Fatty acyl chain composition of human mammary epithelial stem-like cells (hMEC FL2) after control plasmid transfection

Human mammary epithelial stem-like cells (line FL2) were grown in serum-free mammary epithelial medium and transfected with a control plasmid. It carries firefly luciferase in place of glucose-6-phosphate dehydrogenase (G6PD), plus an IRES-mCherry marker, and transfected cells were collected by FACS a day later. Total lipids were transmethylated, and the released fatty acyl chains were measured by gas chromatography. These cells serve as the baseline for testing whether G6PD, which supplies NADPH, supports peroxisomal ether lipid synthesis when placed on the peroxisomal membrane.

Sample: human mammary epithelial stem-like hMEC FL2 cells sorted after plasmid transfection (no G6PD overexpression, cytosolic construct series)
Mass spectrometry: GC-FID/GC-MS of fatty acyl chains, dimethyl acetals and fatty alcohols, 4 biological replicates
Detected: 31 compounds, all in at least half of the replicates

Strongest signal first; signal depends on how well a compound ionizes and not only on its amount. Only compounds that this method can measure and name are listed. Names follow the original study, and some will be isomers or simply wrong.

FA 18:1
FA 16:0
FA 18:0
FA 16:1
FA 20:1
FA 14:0
FA 22:1
FA 24:1
FA 18:2
FA 24:0
FA 20:4
FA 22:0
FA 15:0
FA 22:5
FA 17:0
FA 20:0
FA 12:0
FA 20:5
FA 17:1
FA 26:0
FA 14:1
FA 20:3
FA 22:6
FA 13:0
FA 22:4
FA 20:2
FA 22:2
FA 23:0
FA 26:1
FA 19:0
FA 21:0

Oleic acid (18:1) is the most abundant chain, followed by palmitic (16:0), stearic (18:0) and palmitoleic (16:1) acids. Polyunsaturated chains such as linoleic (18:2), arachidonic (20:4) and docosahexaenoic (22:6) acid are minor. This pattern is consistent with cells in serum-free medium relying largely on de novo synthesis and desaturation.